WW domain-containing protein (PF3D7_1111200), Plasmodium falciparum

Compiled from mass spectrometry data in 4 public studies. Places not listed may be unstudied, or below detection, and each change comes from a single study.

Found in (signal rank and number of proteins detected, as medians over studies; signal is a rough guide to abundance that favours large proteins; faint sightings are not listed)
• gametocytes: no. 790 of 4300 (1 study)
• cultured cells: no. 1800 of 3800 (2 studies, 1700 to 1800)
• cultured cells (Plasmodium falciparum with Homo sapiens): no. 1600 of 2600 (1 study)
• asexual blood stage (Plasmodium falciparum with Homo sapiens): no. 3100 of 5900 (1 study)